# Mus musculus Psmd1, 26S proteasome non-ATPase regulatory subunit 1 (entries 1 to 247 of 495)

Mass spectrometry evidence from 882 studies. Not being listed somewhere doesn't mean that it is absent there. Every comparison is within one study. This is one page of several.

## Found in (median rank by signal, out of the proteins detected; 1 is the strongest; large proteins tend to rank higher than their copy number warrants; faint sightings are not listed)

B16-F10 cells	#110 of 7400 (1 study)
spinal cord neural stem cells	#130 of 5400 (1 study)
reticulocytes	#82 of 2000 (1 study)
KPK cells	#120 of 3700 (1 study)
cortical neurons (Mus musculus with West Nile virus)	#150 of 4800 (1 study)
B16 cells	#160 of 5600 (1 study)
embryo head	#180 of 7400 (1 study)
LLC cells	#170 of 5500 (1 study)
NSC-34 cells	#190 of 6300 (1 study)
lung fibroblasts	#210 of 7100 (1 study)
MH22a cells	#200 of 6300 (1 study)
lymph node T cells	#230 of 7000 (1 study)
N9 microglia	#220 of 6300 (1 study)
spinal cord stem cell cultures	#200 of 4900 (1 study)
blood progenitor cells	#280 of 8300 (1 study)
activated CD4+ T cells	#210 of 4600 (2 studies, 190 to 240)
Th2 cells	#280 of 7200 (2 studies, 210 to 360)
ML-1 cells	#290 of 7000 (1 study)
MIN6 cells	#270 of 5600 (2 studies, 130 to 400)
alveolar type 2 cells	#220 of 3700 (1 study)
Ba/F3 cells	#250 of 4900 (3 studies, 210 to 370)
liver sinusoidal endothelial cells	#310 of 6500 (1 study)
MutuDC cells	#310 of 6400 (1 study)
TtT/GF cells	#170 of 2000 (1 study)
diaphragm	#300 of 6100 (1 study)
muscle satellite cells	#200 of 2700 (1 study)
NCU10K cells	#240 of 3600 (1 study)
posterior presomitic mesoderm	#340 of 7400 (1 study)
anterior presomitic mesoderm	#350 of 7500 (1 study)
lens	#220 of 3100 (2 studies, 200 to 250)
somites	#350 of 7500 (1 study)
gastruloids	#300 of 5000 (1 study)
cortical astrocytes	#270 of 3900 (2 studies, 160 to 380)
skin fibroblasts	#320 of 5400 (1 study)
iKras PDAC cells	#310 of 5100 (1 study)
retinal progenitor cells	#300 of 4700 (1 study)
activated splenocytes	#310 of 5000 (1 study)
pericytes	#310 of 5000 (1 study)
neocortex	#320 of 5100 (1 study)
LM3 cells	#350 of 5800 (1 study)
KP-1 cells	#280 of 3600 (1 study)
leukemia stem cells	#360 of 6100 (2 studies, 240 to 480)
testis	#320 of 4800 (10 studies, middle half 270 to 660)
cytotoxic T cells	#380 of 6600 (5 studies, 280 to 440)
T-cell blasts	#300 of 4100 (1 study)
fibroblasts	#390 of 6400 (2 studies, 360 to 410)
embryonic stem cells	#340 of 4900 (26 studies, middle half 270 to 650)
activated B cells	#430 of 7800 (2 studies, 330 to 540)
head	#370 of 5800 (1 study)
round spermatids	#390 of 6100 (2 studies, 330 to 440)
sperm	#320 of 4200 (3 studies, 220 to 440)
MPC3 cells	#250 of 2500 (1 study)
spermatocytes	#420 of 7000 (1 study)
AML cells	#380 of 5600 (1 study)
bone marrow inflammatory monocytes	#430 of 6700 (1 study)
kidney medullary cells	#340 of 4200 (1 study)
preosteoclasts	#400 of 5600 (1 study)
cardiac endothelial cells	#250 of 2100 (1 study)
lens fiber cells	#260 of 2300 (1 study)
muscle	#320 of 3500 (3 studies, 260 to 430)
neural progenitor cells	#260 of 2400 (3 studies, 250 to 680)
prefrontal cortex	#410 of 5600 (4 studies, 300 to 740)
cortical thymic epithelial cells	#300 of 2900 (1 study)
colon epithelial cells	#380 of 4700 (5 studies, 280 to 1100)
spermatogonia	#430 of 5900 (2 studies, 360 to 500)
NIH-3T3 cells	#370 of 4300 (9 studies, middle half 350 to 560)
hepatocellular carcinoma tumor	#190 of 1100 (1 study)
lung tumor	#400 of 5000 (2 studies, 390 to 410)
pancreatic islets	#420 of 5500 (7 studies, 330 to 1000)
cancer-associated fibroblasts	#430 of 5500 (1 study)
hepatoma cells	#550 of 8600 (1 study)
bEnd.3 cells	#440 of 5300 (2 studies, 300 to 570)
hippocampal slice culture	#260 of 1800 (1 study)
frontal cortex	#450 of 5400 (2 studies, 370 to 520)
neural stem cells	#370 of 3600 (4 studies, 210 to 700)
calvarial osteoblasts	#440 of 4800 (1 study)
bone marrow pro/pre-B cells	#420 of 4200 (1 study)
bone marrow monocytes	#410 of 4100 (1 study)
osteoclasts	#390 of 3400 (1 study)
CGR8 cells	#520 of 6000 (1 study)
B cells	#520 of 6000 (3 studies, 300 to 560)
liver endothelial cells	#430 of 4100 (1 study)
E0771 cells	#520 of 6000 (1 study)
tenocytes	#540 of 6200 (1 study)
blood basophils	#420 of 3700 (1 study)
glomeruli	#680 of 9700 (1 study)
cortical cultures (Mus musculus with Human alphaherpesvirus 1)	#450 of 4100 (1 study)
intestinal organoids	#480 of 4600 (3 studies, 470 to 1100)
T cells	#500 of 5100 (4 studies, 230 to 710)
distal colon	#550 of 6000 (1 study)
podocytes	#520 of 5500 (2 studies, 380 to 670)
rectus femoris muscle	#370 of 2700 (1 study)
cortical cultures	#460 of 4200 (1 study)
CLU177 cells	#460 of 4100 (1 study)
BV-2 cells	#560 of 6000 (5 studies, 400 to 1100)
proximal colon	#560 of 5900 (1 study)
lymph node fibroblastic reticular cells	#390 of 2800 (1 study)
blastocyst	#480 of 4200 (5 studies, 250 to 990)
Hoxb8-FL cells	#380 of 2600 (1 study)
alveolar macrophages	#470 of 4000 (1 study)
back skin	#450 of 3600 (1 study)
C2C12 cells	#580 of 6100 (2 studies, 500 to 670)
CD8+ T cells	#600 of 6500 (15 studies, middle half 450 to 850)
spleen B cells	#580 of 5900 (2 studies, 430 to 720)
CD4+ T cells	#610 of 6600 (8 studies, middle half 500 to 740)
tail tendon	#360 of 2300 (1 study)
embryonic fibroblasts	#530 of 4800 (26 studies, middle half 310 to 690)
preCFU-E bone marrow progenitors	#500 of 4400 (1 study)
dendritic cells	#180 of 560 (1 study)
embryo	#570 of 5400 (2 studies, 320 to 820)
primary myoblasts	#550 of 5000 (2 studies, 360 to 750)
mIMCD-3 cells	#560 of 5100 (2 studies, 420 to 700)
dorsal root ganglion	#700 of 7900 (3 studies, 300 to 940)
lineage-negative bone marrow cells	#500 of 4000 (1 study)
thymus	#710 of 7800 (3 studies, 430 to 1100)
cardiac outflow tract	#640 of 6200 (1 study)
bone marrow neutrophils	#490 of 3700 (4 studies, 470 to 1100)
Pfa1 cells	#520 of 4100 (1 study)
preMegE bone marrow progenitors	#530 of 4200 (1 study)
mini-oocytes	#630 of 6000 (1 study)
IMG microglial cells	#720 of 7700 (2 studies, 650 to 780)
neuroblastoma tumor	#740 of 8200 (2 studies, 530 to 960)
sciatic nerve	#600 of 5500 (6 studies, 410 to 2300)
lung neutrophils	#520 of 4000 (2 studies, 480 to 550)
spleen T cells	#480 of 3300 (1 study)
spleen	#660 of 6300 (12 studies, middle half 340 to 940)
pre-B cells	#460 of 3000 (2 studies, 290 to 620)
cortical neurons	#580 of 4900 (9 studies, middle half 320 to 690)
primary neurons	#810 of 9200 (1 study)
pluripotent stem cells	#710 of 7000 (1 study)
natural killer cells	#570 of 4600 (2 studies, 430 to 720)
Hoxb8 progenitor cells	#590 of 4800 (1 study)
heart left ventricle	#460 of 2900 (7 studies, 400 to 850)
lung adenocarcinoma cells	#650 of 5500 (1 study)
embryonic cerebral cortex	#690 of 6200 (2 studies, 680 to 700)
olfactory bulb	#540 of 3600 (3 studies, 440 to 930)
nucleus pulposus	#580 of 4300 (1 study)
granulosa cells	#510 of 3200 (1 study)
cortico-hippocampal neurons	#560 of 3800 (1 study)
left atrium	#670 of 5300 (2 studies, 530 to 810)
naive CD4+ T cells	#550 of 3500 (4 studies, 450 to 600)
hematopoietic progenitor cells	#760 of 6600 (1 study)
gastric epithelial cells	#620 of 4400 (1 study)
mixed forebrain culture	#550 of 3300 (1 study)
spinal cord macrophages	#870 of 8400 (1 study)
lung tumor-derived cells	#400 of 1800 (1 study)
aortic arch	#390 of 1700 (1 study)
quadriceps muscle	#540 of 3100 (3 studies, 410 to 860)
right atrium	#710 of 5500 (2 studies, 560 to 860)
skeletal muscle fibers	#370 of 1500 (3 studies, 370 to 760)
Pfa1 embryonic fibroblasts	#420 of 1900 (1 study)
MII oocytes	#700 of 5200 (3 studies, 560 to 770)
ovary	#810 of 6900 (2 studies, 590 to 1000)
thalamus	#700 of 5200 (2 studies, 460 to 940)
C2C12 myoblasts	#410 of 1700 (1 study)
paw skin	#840 of 6900 (2 studies, 760 to 910)
Neuro-2a cells	#840 of 6900 (3 studies, 610 to 1300)
J774A.1 cells (Mus musculus with Mycobacterium smegmatis)	#210 of 430 (1 study)
Th17 cells	#690 of 4600 (2 studies, 380 to 1000)
forepaw	#600 of 3500 (1 study)
medial prefrontal cortex	#500 of 2400 (1 study)
pancreatic epithelial cells	#760 of 5400 (1 study)
late 2-cell embryo	#750 of 5200 (2 studies, 700 to 800)
lacrimal gland	#400 of 1500 (1 study)
small intestine	#750 of 5200 (3 studies, 500 to 1100)
RAW264.7 cells	#750 of 5100 (4 studies, 330 to 950)
full-grown oocytes	#600 of 3200 (2 studies, 570 to 630)
naive CD8+ T cells	#730 of 4700 (2 studies, 720 to 740)
thoracic aorta	#950 of 7900 (1 study)
ileum	#660 of 3800 (2 studies, 510 to 810)
cultured microglia	#900 of 7000 (1 study)
triceps brachii muscle	#480 of 2000 (1 study)
small cell lung cancer cells	#810 of 5700 (1 study)
pancreas	#750 of 4800 (4 studies, 300 to 1100)
late 1-cell embryo	#780 of 5200 (2 studies, 740 to 830)
Hoxb8-derived macrophages	#780 of 5100 (2 studies, 740 to 810)
AML12 cells	#700 of 4100 (3 studies, 330 to 730)
neural retina	#860 of 6200 (2 studies, 540 to 1200)
BMA3.1A7 cells	#810 of 5500 (1 study)
RAW264.7 cells (Mus musculus with Streptococcus suis)	#580 of 2800 (1 study)
hippocampal neurons	#940 of 7300 (2 studies, 900 to 980)
Y1 cells	#640 of 3400 (1 study)
type II pneumocytes	#440 of 1600 (1 study)
marginal zone B cells	#780 of 4900 (1 study)
splenic marginal zone B cells	#780 of 4900 (1 study)
forebrain	#760 of 4700 (2 studies, 360 to 1200)
fetal liver HSPCs	#680 of 3800 (1 study)
induced regulatory T cells	#690 of 3800 (1 study)
activated T cells	#540 of 2300 (1 study)
J774A.1 cells	#640 of 3200 (2 studies, 270 to 1000)
astrocytes	#940 of 6800 (2 studies, 740 to 1100)
germinal vesicle oocytes	#700 of 3800 (2 studies, 630 to 770)
cecum	#740 of 4200 (1 study)
brain	#760 of 4400 (47 studies, middle half 510 to 1200)
liver	#780 of 4600 (92 studies, middle half 510 to 1100)
peritoneal mast cells	#780 of 4700 (1 study)
right ventricle	#790 of 4800 (4 studies, 720 to 1100)
cerebral cortex	#780 of 4500 (15 studies, middle half 600 to 850)
EpH4 cells	#490 of 1800 (1 study)
ventral tegmental area	#660 of 3200 (1 study)
dentate gyrus granule cell layer	#710 of 3700 (1 study)
bone marrow-derived macrophages	#700 of 3600 (13 studies, middle half 370 to 880)
pancreatic cancer organoids	#840 of 5100 (1 study)
cortical projection neurons	#440 of 1400 (1 study)
oocytes and preimplantation embryos	#600 of 2600 (1 study)
muscle stem cells	#900 of 5900 (2 studies, 810 to 1000)
MEF cells	#850 of 5100 (1 study)
striatum	#850 of 5100 (9 studies, middle half 760 to 1000)
C2C12 myotubes	#720 of 3700 (4 studies, 560 to 1100)
cultured hippocampal neurons	#800 of 4400 (1 study)
glomerular endothelial cells	#760 of 4000 (1 study)
colon epithelium (Mus musculus with Citrobacter rodentium)	#960 of 6300 (1 study)
hippocampus	#790 of 4200 (43 studies, middle half 590 to 980)
submandibular gland	#750 of 3900 (1 study)
reprogrammed hepatocytes	#760 of 3800 (1 study)
hippocampal CA pyramidal cell layer	#750 of 3800 (1 study)
peripheral nerve	#670 of 2900 (1 study)
cardiomyocytes	#520 of 1800 (3 studies, 370 to 850)
left ventricle	#850 of 4700 (6 studies, 640 to 1100)
gonadal white adipocytes	#1100 of 7600 (1 study)
midbrain	#880 of 5100 (1 study)
forearm bone	#1000 of 6400 (1 study)
hepatocytes	#800 of 3900 (5 studies, 400 to 1700)
Hepa 1-6 cells	#1000 of 6100 (2 studies, 700 to 1300)
pancreatic cancer cells	#1100 of 7100 (1 study)
gonadal adipose tissue	#1000 of 6400 (1 study)
mesangial cells	#760 of 3500 (1 study)
bone marrow-derived dendritic cells	#690 of 2900 (2 studies, 590 to 800)
CT26 cells	#590 of 2100 (1 study)
Hoxb8-derived neutrophils	#810 of 3900 (1 study)
skeletal muscle	#740 of 3200 (16 studies, middle half 420 to 1100)
morula	#650 of 2400 (4 studies, 480 to 1300)
tendon	#790 of 3600 (1 study)
bone marrow	#680 of 2600 (5 studies, 500 to 900)
pulmonary artery smooth muscle cells	#620 of 2200 (1 study)
kidney	#950 of 5100 (25 studies, middle half 690 to 1200)
femur	#1100 of 6200 (1 study)
heart	#780 of 3400 (35 studies, middle half 480 to 1100)
microglia	#1000 of 5600 (10 studies, middle half 860 to 1100)
RIL-175 cells	#590 of 1900 (1 study)
immortalized macrophages	#790 of 3400 (2 studies, 260 to 1300)
heart infarct border zone	#730 of 2900 (1 study)
sublingual gland	#840 of 3900 (1 study)
colon	#780 of 3300 (12 studies, middle half 600 to 1000)
stomach	#1200 of 7700 (3 studies, 1100 to 1200)
forebrain excitatory neurons	#940 of 4700 (1 study)
Paneth cells	#930 of 4600 (1 study)